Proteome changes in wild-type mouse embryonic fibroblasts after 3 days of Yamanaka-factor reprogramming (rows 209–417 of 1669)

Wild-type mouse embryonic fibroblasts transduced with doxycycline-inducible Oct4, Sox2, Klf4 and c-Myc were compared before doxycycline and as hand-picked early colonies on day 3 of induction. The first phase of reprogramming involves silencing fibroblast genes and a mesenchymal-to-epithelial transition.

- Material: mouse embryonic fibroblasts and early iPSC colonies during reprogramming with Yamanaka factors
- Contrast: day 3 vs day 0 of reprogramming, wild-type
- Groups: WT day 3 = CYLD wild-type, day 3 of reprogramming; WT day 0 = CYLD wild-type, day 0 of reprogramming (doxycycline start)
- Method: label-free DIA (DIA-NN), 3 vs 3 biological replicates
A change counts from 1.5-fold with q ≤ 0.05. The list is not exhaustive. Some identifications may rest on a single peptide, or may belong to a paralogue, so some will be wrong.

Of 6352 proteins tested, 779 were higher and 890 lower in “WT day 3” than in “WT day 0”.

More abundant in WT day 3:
symbol	protein_name	factor
Arap1	Arf-GAP with Rho-GAP domain, ANK repeat and PH domain-containing protein 1	3×
Eif2b2	Translation initiation factor eIF2B subunit beta	3×
Cyp2j6	Cytochrome P450 2J6	3×
Anp32a	Acidic leucine-rich nuclear phosphoprotein 32 family member A	3×
Stmn1/Stmn2	Stathmin	3×
Glod4	Glyoxalase domain-containing protein 4	3×
Mtarc2	Mitochondrial amidoxime reducing component 2	3×
F11r	Junctional adhesion molecule A	3×
Nudt5	ADP-sugar pyrophosphatase	3×
Pak4	Serine/threonine-protein kinase PAK 4	3×
Timm8a1	Mitochondrial import inner membrane translocase subunit Tim8 A	2.9×
Gcat	2-amino-3-ketobutyrate coenzyme A ligase, mitochondrial	2.9×
Psmg3	Proteasome assembly chaperone 3	2.9×
Dpm3	Dolichol-phosphate mannosyltransferase subunit 3	2.9×
Snx1	Sorting nexin-1	2.9×
Elp3	Elongator complex protein 3	2.9×
Tango2	Transport and Golgi organization 2 homolog	2.9×
Dnph1	5-hydroxymethyl-dUMP N-hydrolase	2.9×
Cenpq	Centromere protein Q	2.8×
Arl2	ADP-ribosylation factor-like protein 2	2.8×
Kif21b/Kif21a	Kinesin-like protein KIF21B	2.8×
Rbp1	Retinol-binding protein 1	2.8×
Gemin6	Gem-associated protein 6	2.8×
Iqsec2/Iqsec1	IQ motif and SEC7 domain-containing protein 2	2.8×
Twf2	Twinfilin-2	2.8×
Dtd1	D-aminoacyl-tRNA deacylase 1	2.8×
Cdk5rap2	CDK5 regulatory subunit-associated protein 2	2.8×
Itgb4	Integrin beta-4	2.8×
Hprt1	Hypoxanthine-guanine phosphoribosyltransferase	2.8×
Guk1	Guanylate kinase	2.8×
Glrx3	Glutaredoxin-3	2.8×
Tma7	Translation machinery-associated protein 7	2.8×
Rcc2	Protein RCC2	2.8×
Nudt2	Bis(5'-nucleosyl)-tetraphosphatase [asymmetrical]	2.8×
Baiap2	BAR/IMD domain-containing adapter protein 2	2.8×
Eif1ad	Probable RNA-binding protein EIF1AD	2.8×
Camk1d	Calcium/calmodulin-dependent protein kinase type 1D	2.8×
Nsun2	RNA cytosine C(5)-methyltransferase NSUN2	2.8×
Ddx50/Ddx21	ATP-dependent RNA helicase DDX50	2.8×
Cry1/Cry2	Cryptochrome-1	2.7×
Dhps	Deoxyhypusine synthase	2.7×
Dhodh	Dihydroorotate dehydrogenase (quinone), mitochondrial	2.7×
Gnpnat1	Glucosamine 6-phosphate N-acetyltransferase	2.7×
Gm2a	Ganglioside GM2 activator	2.7×
Ercc2	General transcription and DNA repair factor IIH helicase subunit XPD	2.7×
Fpgs	Folylpolyglutamate synthase, mitochondrial	2.7×
Riok2	Serine/threonine-protein kinase RIO2	2.7×
Nle1	Notchless protein homolog 1	2.7×
Pfkp	ATP-dependent 6-phosphofructokinase, platelet type	2.7×
Ubiad1	UbiA prenyltransferase domain-containing protein 1	2.7×
Mri1	Methylthioribose-1-phosphate isomerase	2.7×
Tars2	Threonine--tRNA ligase, mitochondrial	2.7×
Trmt2a	tRNA (uracil-5-)-methyltransferase homolog A	2.7×
Vav2	Guanine nucleotide exchange factor VAV2	2.7×
Sars1	Serine--tRNA ligase, cytoplasmic	2.7×
Mtg1	Mitochondrial ribosome-associated GTPase 1	2.7×
Pou2f1	POU domain, class 2, transcription factor 1	2.7×
Mtr	Methionine synthase	2.7×
Def6	Differentially expressed in FDCP 6	2.7×
Tubb4b	Tubulin beta-4B chain	2.7×
Psmc4/Psmc1/Psmc5	26S proteasome regulatory subunit 6B	2.7×
Kti12	Protein KTI12 homolog	2.7×
Ahsa2	Activator of 90 kDa heat shock protein ATPase homolog 2	2.6×
Nfya	Nuclear transcription factor Y subunit alpha	2.6×
Gars1	Glycine--tRNA ligase	2.6×
Chmp1b1/Chmp1b2	Charged multivesicular body protein 1B1	2.6×
Anp32e	Acidic leucine-rich nuclear phosphoprotein 32 family member E	2.6×
Noa1	Nitric oxide-associated protein 1	2.6×
Ndrg1	Protein NDRG1	2.6×
Pus1	Pseudouridylate synthase 1 homolog	2.6×
Cluh	Clustered mitochondria protein homolog	2.6×
Plekhf2	Pleckstrin homology domain-containing family F member 2	2.6×
Rpl22l1	Ribosomal protein eL22-like 1	2.6×
Arrb2	Beta-arrestin-2	2.6×
Ppp2r5c/Ppp2r5e/Ppp2r5b	Serine/threonine-protein phosphatase 2A 56 kDa regulatory subunit gamma isoform	2.6×
Npm3	Nucleoplasmin-3	2.6×
Tarbp1	tRNA (guanosine(18)-2'-O)-methyltransferase TARBP1	2.6×
Xpot	Exportin-T	2.6×
Echdc2	Enoyl-CoA hydratase domain-containing protein 2, mitochondrial	2.6×
Cmss1	Protein CMSS1	2.6×
Stat5a/Stat5b	Signal transducer and activator of transcription 5A	2.6×
Hkdc1	Hexokinase HKDC1	2.6×
Psme3	Proteasome activator complex subunit 3	2.6×
Nudcd2	NudC domain-containing protein 2	2.6×
Rpusd2	Pseudouridylate synthase RPUSD2	2.6×
Arhgef1	Rho guanine nucleotide exchange factor 1	2.6×
Rps6ka1/Rps6ka3	Ribosomal protein S6 kinase alpha-1	2.5×
Nt5dc3	5'-nucleotidase domain-containing protein 3	2.5×
Mrps14	Small ribosomal subunit protein uS14m	2.5×
Eif6	Eukaryotic translation initiation factor 6	2.5×
Ppa1	Inorganic pyrophosphatase	2.5×
Blm	RecQ-like DNA helicase BLM	2.5×
Jade3	Protein Jade-3	2.5×
Nkrf	NF-kappa-B-repressing factor	2.5×
Gpt2	Alanine aminotransferase 2	2.5×
Limk2	LIM domain kinase 2	2.5×
Magea13	MAGE family member A13	2.5×
Ppp2r5b	Serine/threonine-protein phosphatase 2A 56 kDa regulatory subunit beta isoform	2.5×
Aatf	Protein AATF	2.5×
Yars1	Tyrosine--tRNA ligase, cytoplasmic	2.5×
Ttc27	Tetratricopeptide repeat protein 27	2.5×
Ifi30	Gamma-interferon-inducible lysosomal thiol reductase	2.5×
Prpf38a	Pre-mRNA-splicing factor 38A	2.5×
Rnaseh2b	Ribonuclease H2 subunit B	2.5×
Gemin7	Gem-associated protein 7	2.5×

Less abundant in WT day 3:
gene_name	description	factor
Nrp1	Neuropilin-1	4.9×
Sgcd	Delta-sarcoglycan	4.9×
Pard6g	Partitioning defective 6 homolog gamma	4.9×
Nectin2	Nectin-2	4.9×
Dip2a	Disco-interacting protein 2 homolog A	4.9×
Otogl	Otogelin-like protein	4.9×
Tmbim6	Bax inhibitor 1	4.8×
Ptn	Pleiotrophin	4.8×
Mug1	Murinoglobulin-1	4.8×
Tmem176b	Transmembrane protein 176B	4.8×
Mxra8	Matrix remodeling-associated protein 8	4.8×
Itgb1	Integrin beta-1	4.8×
S1pr2	Sphingosine 1-phosphate receptor 2	4.8×
Fblim1	Filamin-binding LIM protein 1	4.7×
Mcam	Cell surface glycoprotein MUC18	4.7×
Tmprss13	Transmembrane protease serine 13	4.7×
Sdc2	Syndecan-2	4.7×
Ptges	Prostaglandin E synthase	4.7×
Col5a2	Collagen alpha-2(V) chain	4.6×
Ndufb4	NADH dehydrogenase [ubiquinone] 1 beta subcomplex subunit 4	4.5×
Cpe	Carboxypeptidase E	4.5×
Axl	Tyrosine-protein kinase receptor UFO	4.5×
Prnp	Major prion protein	4.5×
Col11a1	Collagen alpha-1(XI) chain	4.5×
Chst14	Carbohydrate sulfotransferase 14	4.5×
Actg1/Actg2/Acta1/…	Actin, cytoplasmic 2	4.5×
Shroom4	Protein Shroom4	4.5×
Peak1	Inactive tyrosine-protein kinase PEAK1	4.4×
Cnn3	Calponin-3	4.4×
Ptms	Parathymosin	4.4×
Fat1	FAT atypical cadherin 1	4.4×
Nefh/Vim/Des	Neurofilament heavy polypeptide	4.3×
Cd248	Endosialin	4.3×
Efemp1	EGF-containing fibulin-like extracellular matrix protein 1	4.3×
Hmox1	Heme oxygenase 1	4.3×
Smtn	Smoothelin	4.3×
Pcolce	Procollagen C-endopeptidase enhancer 1	4.3×
Slc44a2	Choline transporter-like protein 2	4.2×
Cav1	Caveolin-1	4.2×
Thbd	Thrombomodulin	4.2×
Ncam1	Neural cell adhesion molecule 1	4.2×
Loxl2	Lysyl oxidase homolog 2	4.2×
Lyn	Tyrosine-protein kinase Lyn	4.2×
Tpm1/Tpm2	Tropomyosin alpha-1 chain	4.2×
Timp3	Metalloproteinase inhibitor 3	4.2×
Irf2bp2	Interferon regulatory factor 2-binding protein 2	4.1×
Slc27a1/Slc27a4	Long-chain fatty acid transport protein 1	4.1×
Mfge8	Lactadherin	4.1×
Nemp1	Nuclear envelope integral membrane protein 1	4×
Lpp	Lipoma-preferred partner homolog	4×
Prss56	Serine protease 56	4×
Zeb1/Zeb2	Zinc finger E-box-binding homeobox 1	4×
Ptgis	Prostacyclin synthase	4×
Col11a2	Collagen alpha-2(XI) chain	4×
Mypn/Palld	Myopalladin	4×
Mmp14	Matrix metalloproteinase-14	3.9×
Ndufb7	NADH dehydrogenase [ubiquinone] 1 beta subcomplex subunit 7	3.9×
Glipr2	Golgi-associated plant pathogenesis-related protein 1	3.9×
Steap2	Metalloreductase STEAP2	3.9×
Wnt5a	Protein Wnt-5a	3.9×
Crim1	Cysteine-rich motor neuron 1 protein	3.9×
Cers6	Ceramide synthase 6	3.9×
Bcl7a	B-cell CLL/lymphoma 7 protein family member A	3.9×
Ltbp2	Latent-transforming growth factor beta-binding protein 2	3.9×
Plpp3	Phospholipid phosphatase 3	3.9×
Cav2	Caveolin-2	3.8×
Fgfr1	Fibroblast growth factor receptor 1	3.8×
Ccn4	CCN family member 4	3.8×
Thbs2	Thrombospondin-2	3.8×
Fzd2	Frizzled-2	3.8×
Bcl2l1	Bcl-2-like protein 1	3.8×
Myh11/Myh9	Myosin-11	3.7×
Ehd2	EH domain-containing protein 2	3.7×
Furin	Furin	3.7×
Cdk17	Cyclin-dependent kinase 17	3.7×
Akr1b7	Aldo-keto reductase family 1 member B7	3.7×
Xirp2/Lima1	Xin actin-binding repeat-containing protein 2	3.7×
Ilvbl	2-hydroxyacyl-CoA lyase 2	3.7×
Herpud2	Homocysteine-responsive endoplasmic reticulum-resident ubiquitin-like domain member 2 protein	3.6×
Lamb2	Laminin subunit beta-2	3.6×
Supt7l	STAGA complex 65 subunit gamma	3.6×
Mical2	[F-actin]-monooxygenase MICAL2	3.6×
Itgb6	Integrin beta-6	3.6×
Marcks	Myristoylated alanine-rich C-kinase substrate	3.6×
Flot1	Flotillin-1	3.6×
Acvr1	Activin receptor type-1	3.6×
Osmr	Oncostatin-M-specific receptor subunit beta	3.6×
Dtna	Dystrobrevin alpha	3.6×
Rasa4	Ras GTPase-activating protein 4	3.6×
Atxn1	Ataxin-1	3.5×
P3h4	Endoplasmic reticulum protein SC65	3.5×
Des	Desmin	3.5×
Tspan2	Tetraspanin-2	3.5×
Selenok	Selenoprotein K	3.5×
Tor1b	Torsin-1B	3.5×
Rhoj	Rho-related GTP-binding protein RhoJ	3.5×
Antxr2	Anthrax toxin receptor 2	3.5×
Lima1	LIM domain and actin-binding protein 1	3.5×
Msrb3	Methionine-R-sulfoxide reductase B3, mitochondrial	3.5×
Prkg1	cGMP-dependent protein kinase 1	3.5×
Gap43	Neuromodulin	3.5×
Frs2	Fibroblast growth factor receptor substrate 2	3.5×
Mtnd4	NADH-ubiquinone oxidoreductase chain 4	3.5×
Ankrd40	Ankyrin repeat domain-containing protein 40	3.4×